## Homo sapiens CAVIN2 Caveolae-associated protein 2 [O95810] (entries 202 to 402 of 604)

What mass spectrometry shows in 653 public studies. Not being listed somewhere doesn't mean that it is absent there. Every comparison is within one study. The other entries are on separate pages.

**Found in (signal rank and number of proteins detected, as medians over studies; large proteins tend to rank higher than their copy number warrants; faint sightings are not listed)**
- dermal fibroblasts — #1800 of 5700 (9 studies, middle half 1300 to 3100)
- CD4+CCR6+ T cells — #1700 of 5000 (1 study)
- A549-hACE2 cells — #2000 of 6700 (1 study)
- kidney cortex — #1700 of 4600 (2 studies, 1300 to 2100)
- liver — #1700 of 4800 (17 studies, middle half 1300 to 2600)
- skeletal muscle — #1200 of 2200 (15 studies, middle half 940 to 1300)
- giant cell tumor of bone cells — #2100 of 7000 (1 study)
- 1321N1 cells — #2600 of 11000 (1 study)
- pancreatic neuroendocrine neoplasm — #2100 of 7000 (1 study)
- mobilized peripheral blood CD34+ cells — #2300 of 8300 (1 study)
- tumor — #2000 of 6200 (1 study)
- H226 cells — #1400 of 3100 (1 study)
- U2OS cells — #2100 of 6700 (9 studies, middle half 1700 to 3500)
- meibomian gland carcinoma cells — #1600 of 3800 (1 study)
- 1BR3-hTERT cells — #2200 of 7400 (1 study)
- A549 cells — #2000 of 6200 (27 studies, middle half 1400 to 2500)
- H441 cells — #2200 of 7600 (3 studies, 920 to 2700)
- exocrine pancreas parenchyma — #2000 of 5900 (1 study)
- adrenal medulla — #1300 of 2400 (1 study)
- epithelium overlying fibroblastic foci — #1300 of 2500 (1 study)
- colorectal tumor — #2000 of 6100 (3 studies, 1800 to 2100)
- HBEC3-KT cells — #1800 of 4600 (1 study)
- MRC-5 cells — #1800 of 4700 (2 studies, 1700 to 1900)
- melanoma — #2000 of 6100 (2 studies, 1700 to 2400)
- AC16 cells (Homo sapiens with Severe acute respiratory syndrome coronavirus 2) — #1700 of 4400 (1 study)
- ABC-1 cells — #1500 of 3300 (1 study)
- kidney tubulointerstitium — #2200 of 6800 (1 study)
- terminal ileum — #1000 of 1500 (1 study)
- vertebra — #2000 of 5700 (1 study)
- small airway — #1400 of 2600 (1 study)
- NCI-H1975 cells — #2000 of 5500 (2 studies, 1600 to 2400)
- Hep3B2.1-7 cells — #2200 of 6600 (1 study)
- nasal mucosa — #1700 of 4000 (1 study)
- HepG2 cells — #2300 of 7000 (10 studies, middle half 1800 to 3900)
- MRC-5 cells (Homo sapiens with Simian adenovirus Y25 with Severe acute respiratory syndrome coronavirus 2) — #2100 of 5900 (1 study)
- lung adenocarcinoma cells — #2300 of 7100 (2 studies, 970 to 3700)
- K562 cells — #2100 of 5900 (21 studies, middle half 1300 to 2500)
- pancreas — #2000 of 5500 (2 studies, 970 to 3100)
- pancreatic cancer cell lines — #1600 of 3500 (1 study)
- pelvis — #2000 of 5400 (1 study)
- myoblasts — #1600 of 3400 (1 study)
- honeycomb cyst airway — #1700 of 3500 (1 study)
- low-grade serous ovarian carcinoma cell lines — #2100 of 5500 (1 study)
- A549-ACE2 cells (Homo sapiens with Severe acute respiratory syndrome-related coronavirus) — #2100 of 5700 (1 study)
- N/TERT-1 keratinocytes — #2400 of 6900 (1 study)
- temporal artery — #1900 of 4200 (1 study)
- WI-38 cells — #1400 of 2500 (1 study)
- type 2 skeletal muscle fibers — #1300 of 1900 (1 study)
- prostate — #2000 of 4700 (2 studies, 890 to 3000)
- SCaBER cells — #2100 of 5400 (1 study)
- HEL92.1.7 cells — #2200 of 5800 (1 study)
- A549-ACE2 cells (Homo sapiens with Severe acute respiratory syndrome coronavirus 2) — #2300 of 6000 (2 studies, 1900 to 2600)
- kidney tubules — #2100 of 5000 (1 study)
- peripheral blood leukemia cells — #2200 of 5600 (3 studies, 570 to 2800)
- A549 cells (Homo sapiens with Severe acute respiratory syndrome coronavirus 2) — #1900 of 4100 (4 studies, 1400 to 2100)
- pancreatic islets — #2000 of 4700 (3 studies, 1700 to 2200)
- jejunal mucosa — #2400 of 6400 (1 study)
- CA1 region of hippocampus — #2200 of 5300 (1 study)
- mesangial cells — #2500 of 6800 (1 study)
- ERα-CALUX cells — #2100 of 4700 (1 study)
- prefrontal cortex — #2800 of 8500 (1 study)
- esophagus — #2300 of 5900 (2 studies, 1900 to 2800)
- SUM159PT cells — #2400 of 6000 (4 studies, 900 to 2800)
- A549-ACE2 cells — #2400 of 6000 (2 studies, 2100 to 2600)
- aortic valve — #1900 of 3800 (1 study)
- breast cell lines — #1600 of 2300 (1 study)
- transplanted colon organoids — #2200 of 4700 (1 study)
- myoblasts (Homo sapiens with Zika virus) — #1900 of 3300 (1 study)
- hippocampus — #2200 of 4700 (2 studies, 1900 to 2600)
- ARPE-19 cells — #2700 of 6600 (2 studies, 2300 to 3100)
- dorsolateral prefrontal cortex — #1800 of 2800 (1 study)
- bronchial epithelial cells — #2100 of 3700 (1 study)
- bone marrow mesenchymal stem cells — #2900 of 7100 (1 study)
- A549 cells (Homo sapiens with Simian adenovirus Y25 with Severe acute respiratory syndrome coronavirus 2) — #2700 of 6400 (1 study)
- EGI-1 cells — #2600 of 5800 (1 study)
- HFFF-TERT fibroblasts (Homo sapiens with Human betaherpesvirus 5) — #3100 of 7800 (1 study)
- fibroblasts — #2400 of 4700 (3 studies, 2300 to 4600)
- RPTEC/TERT1 cells — #1800 of 2700 (1 study)
- kidney tubular epithelial cells — #3400 of 9200 (1 study)
- SET-2 cells — #2700 of 5900 (1 study)
- astrocytes — #2700 of 5600 (1 study)
- HEL cells — #2600 of 5500 (1 study)
- RERF-LC-KJ cells — #2000 of 3300 (1 study)
- KURAMOCHI cells — #2600 of 5100 (1 study)
- breast tumor — #2500 of 4800 (2 studies, 1400 to 3700)
- olfactory bulb — #2000 of 3000 (2 studies, 1900 to 2100)
- AML blasts — #2600 of 5000 (1 study)
- bile duct — #2500 of 4600 (1 study)
- Hs 578T cells — #2800 of 5600 (2 studies, 2300 to 3200)
- medulloblastoma tumor — #3400 of 8300 (1 study)
- high-grade glioma — #2600 of 4600 (1 study)
- HFFF2 cells — #3100 of 6700 (1 study)
- PEO1 cells — #3000 of 6300 (1 study)
- medulloblastoma — #3400 of 7700 (2 studies, 3300 to 3400)
- SW620 cells — #3300 of 7200 (2 studies, 1700 to 4800)
- KG-1a cells — #3000 of 6000 (1 study)
- dental pulp stem cells — #2600 of 4400 (1 study)
- premotor cortex — #2400 of 3700 (1 study)
- HPAF-II cells — #2700 of 4900 (1 study)
- brain — #3100 of 6300 (1 study)
- Kasumi-1 cells — #2600 of 4500 (1 study)
- NCI-H292 cells — #3000 of 6000 (1 study)
- Huh7 cells — #3700 of 9000 (4 studies, 3000 to 5100)
- craniopharyngioma — #2400 of 3600 (1 study)
- cerebellum — #2400 of 3800 (1 study)
- astrocytes (Homo sapiens with Severe acute respiratory syndrome coronavirus 2) — #3000 of 5600 (1 study)
- HPNE cells — #2800 of 4900 (1 study)
- astrocytes (Homo sapiens with Human immunodeficiency virus 1 with Severe acute respiratory syndrome coronavirus 2) — #3000 of 5600 (1 study)
- ovarian tumor — #3400 of 7300 (3 studies, 2700 to 5100)
- foreskin fibroblasts — #3100 of 6000 (2 studies, 1500 to 4700)
- AML cells — #3200 of 6000 (1 study)
- oral squamous cell carcinoma — #2900 of 4600 (1 study)
- CD34+ hematopoietic stem/progenitor cells — #3600 of 7000 (1 study)
- MDA-MB-231-LM2 cells — #3200 of 5600 (1 study)
- peripheral blood leukocytes — #2800 of 4100 (1 study)
- peripheral blood AML blasts — #3300 of 5500 (1 study)
- IGROV1 cells — #3200 of 5200 (1 study)
- tonsil — #3100 of 5000 (1 study)
- BT-20 cells — #4000 of 8100 (1 study)
- mesenchymal stem cells — #3700 of 6900 (2 studies, 3100 to 4200)
- MFM223 and MDA-MB-231 cells — #3700 of 6900 (1 study)
- ovarian carcinoma — #3000 of 4400 (1 study)
- hTERT RPE-1 cells — #4000 of 7800 (2 studies, 3300 to 4700)
- SK-MEL-2 cells — #3700 of 6600 (1 study)
- lentoid bodies — #4300 of 8700 (1 study)
- A549 cells (Homo sapiens with Influenza B virus) — #3400 of 5300 (1 study)
- osteoblasts — #3900 of 7100 (1 study)
- cerebral cortex — #3500 of 5600 (3 studies, 3200 to 3500)
- iPSC-derived myoblasts — #3600 of 5700 (1 study)
- colon goblet cells — #3900 of 6800 (1 study)
- leukemic stem/progenitor cells — #4200 of 7800 (1 study)
- SNU-423 cells — #3900 of 6600 (1 study)
- colorectal adenoma — #3500 of 5200 (2 studies, 3400 to 3500)
- white matter — #4100 of 6900 (1 study)
- liver spheroids — #4000 of 5900 (1 study)
- cancer cell lines — #4300 of 6600 (1 study)
- VL-17A cells — #4200 of 6100 (1 study)
- fibroblasts (Homo sapiens with Human betaherpesvirus 5) — #4400 of 6900 (1 study)
- proximal tubular epithelial cells — #4300 of 6400 (1 study)
- Merkel cell carcinoma xenograft tumor (Homo sapiens with Mus musculus) — #5600 of 11000 (1 study)
- TEX cells — #4500 of 6800 (1 study)
- HFFF-TERT fibroblasts (Homo sapiens with human cytomegalovirus) — #4700 of 7300 (1 study)
- iPSC-derived astrocytes (Homo sapiens with JC polyomavirus) — #5000 of 7600 (1 study)
- gastric cancer cell lines — #5200 of 7500 (1 study)
- LPS141 cells — #5500 of 8200 (1 study)

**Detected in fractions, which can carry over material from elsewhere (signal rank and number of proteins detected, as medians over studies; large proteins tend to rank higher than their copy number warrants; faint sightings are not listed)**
- blood serum, peptide fraction — #4 of 140 (1 study)
- platelets, secretome — #54 of 1900 (1 study)
- myoblasts, membranes — #89 of 3000 (1 study)
- MRC-5 cells, membranes — #120 of 2800 (1 study)
- platelets, extracellular vesicles — #58 of 570 (2 studies, 51 to 66)
- adipocytes, extracellular vesicles — #81 of 920 (1 study)
- cerebral cortex, microvessels — #210 of 6100 (1 study)
- hemodialysis filter membrane eluate, eluate — #110 of 1000 (1 study)
- lung, extracellular vesicles — #150 of 1800 (1 study)
- cerebellum, extracellular matrix — #82 of 390 (1 study)
- lung, soluble fraction — #220 of 2300 (1 study)
- blood plasma, extracellular vesicles — #140 of 930 (9 studies, middle half 92 to 170)
- hippocampus, extracellular matrix — #130 of 500 (1 study)
- MDA-MB-231 cells, extracellular vesicles — #270 of 2000 (1 study)
- umbilical vein endothelial cells, mitochondria — #350 of 2900 (1 study)
- OVCAR-8 cells, cell surface — #250 of 1300 (1 study)
- brain microvessels, microvessels — #300 of 1600 (1 study)
- glomerulus, extracellular matrix-enriched fraction — #270 of 1100 (1 study)
- blood plasma, depleted of abundant proteins — #410 of 2200 (6 studies, 92 to 460)
- brain microvascular endothelial cells, extracellular vesicles — #470 of 2900 (1 study)
- MDS-L cells, nucleus — #450 of 2400 (1 study)
- A549 cells, early endosomes (Homo sapiens with Influenza A virus) — #790 of 7400 (1 study)
- myotubes, culture medium — #500 of 2500 (1 study)
- adipocytes, mitochondria — #460 of 2000 (1 study)
- umbilical vein endothelial cells, mitochondria (Homo sapiens with Acinetobacter baumannii) — #530 of 2600 (1 study)
- lung, insoluble fraction — #400 of 1400 (1 study)
- MIA PaCa-2 cells, culture medium — #650 of 2500 (1 study)
- MDA-MB-231 cells, membranes — #910 of 4300 (1 study)
- IMR-90 cells, insoluble fraction — #1300 of 7300 (1 study)
- HUVEC, culture medium — #870 of 3100 (1 study)
- MDA-MB-231 cells, cytosol — #1100 of 4200 (1 study)
- MDA-MB-231 cells, nucleus — #1200 of 4600 (1 study)
- U2OS cells, chromatin — #1200 of 4400 (2 studies, 810 to 1600)
- A549 cells, late endosomes (Homo sapiens with Influenza A virus) — #1800 of 7200 (1 study)

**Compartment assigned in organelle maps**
- plasma membrane (UniProt gives cytoplasm and cytosol) — MRC-5 cells, fibroblasts, SGBS preadipocytes

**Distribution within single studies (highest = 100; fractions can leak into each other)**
- pleura cancer cell lines 100, thyroid cancer cells 27, upper aerodigestive tract cancer cell lines 12, kidney cancer cell lines 10, down to prostate cancer cell lines 2
- HBMEC/ciB cells plasma membrane 100, hCMEC/D3 cells plasma membrane 80, HBMEC/ciB cells crude membranes 78, hCMEC/D3 cells crude membranes 47
- HCC1143 cells 100, CAL-51 cells 24, HCC38 cells 15, HCC1419 cells 12, down to MDA-MB-157 cells 8
- MDA-MB-231 cells 100, HCC1937 cells 43, BT-549 cells 17, MDA-MB-453 cells 13, down to HCC2157 cells 10
- foreskin fibroblasts 100, embryoid bodies 16, embryonic stem cells 14
- foreskin fibroblasts 100, embryoid bodies 29, embryonic stem cells 13
- HEL92.1.7 cells 100, SET-2 cells 72, KG-1a cells 58, PLB-985 cells 27, down to MM6 cells 9
- foreskin fibroblasts 100
- lung alveoli 100, mature scar 30, fibroblastic foci 8
- HUVEC 100, iPSC-derived endothelial cells 17
- adipocytes 100, white adipose tissue 57, stromal vascular fraction 27
- U2OS cells 100, RPE1 cells 10, HEK293T cells 4, HCT116 cells 2
- SNU-387 cells 100, PLC/PRF/5 cells 31, PH5CH hepatocytes 17, HepG2 cells 16, down to Huh7 cells 4
- NCI-H2030 cells 100, BLM cells 90, K562 cells 74, NCI-H1975 cells 53, down to A431 cells 4
- AsPC-1 cells 100, MIA PaCa-2 cells 87, SW1990 cells 76, Panc 10.05 cells 13, down to HPAC cells 1
- K562 cells 100, U2OS cells 81, A549 cells 76, HepG2 cells 5, down to HEK293 cells 1
- SNU-387 cells 100, PLC/PRF/5 cells 31, PH5CM-LTb1 cells 28, PH5CH-LTm cells 17, down to Huh7 cells 4
- SK-OV-3 cells 100, KURAMOCHI cells 54, IGROV1 cells 33, JHOC-5 cells 4
- MDA-MB-231 cells 100, MCF10A cells 97, BT-549 cells 2
- fractions of aorta: anion exchange early peak 100, anion exchange late peak 46, whole extract 28

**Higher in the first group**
- NS1 G184R vs NS1 G184 virus (dsRNA-binding mutant, F103/M106 background), in human A549 cells: 1.7-fold (n=6)